**LPU83_pLPU83d_1086 – Methyltransferase FkbM domain-containing protein in Rhizobium favelukesii**

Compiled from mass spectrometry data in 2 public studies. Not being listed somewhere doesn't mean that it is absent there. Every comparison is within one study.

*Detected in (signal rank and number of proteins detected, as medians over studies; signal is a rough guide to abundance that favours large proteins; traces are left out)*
  cultured cells: #420 of 3300 (1 study)

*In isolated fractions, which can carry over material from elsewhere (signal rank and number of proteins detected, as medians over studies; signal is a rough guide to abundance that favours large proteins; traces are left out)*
  cultured cells, membranes: #100 of 2800 (1 study)
  cultured cells, cytosol: #480 of 1800 (1 study)